# Gallus gallus Protein MAK16 homolog (MAK16)

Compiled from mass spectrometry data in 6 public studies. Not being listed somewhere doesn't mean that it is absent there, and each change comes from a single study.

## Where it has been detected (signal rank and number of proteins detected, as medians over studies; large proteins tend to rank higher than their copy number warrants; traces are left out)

- DT40 cells — no. 1600 of 5100 (2 studies, 1300 to 1900)
- bursa of Fabricius (Gallus gallus with Reticuloendotheliosis virus) — no. 2900 of 5600 (1 study)
- chondrogenic micromass culture — no. 3200 of 5900 (1 study)
- midbrain — no. 3200 of 5800 (1 study)

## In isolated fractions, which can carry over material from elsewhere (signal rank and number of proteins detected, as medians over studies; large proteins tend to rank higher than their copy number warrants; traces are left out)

- DT40 cells, chromatin — no. 990 of 4200 (1 study)

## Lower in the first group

- chondrogenic micromass cultures from chicken embryonic limb bud chondroprogenitor cells | day 15 vs day 1 of chondrogenic culture | 1.6-fold (n=3)

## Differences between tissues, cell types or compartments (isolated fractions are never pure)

- Gallus gallus embryo cells | migrasomes (collagen) vs cell body | 2.3-fold lower (n=3)
- Gallus gallus embryo cells | migrasomes (trypsin) vs cell body | 1.5-fold lower (n=2)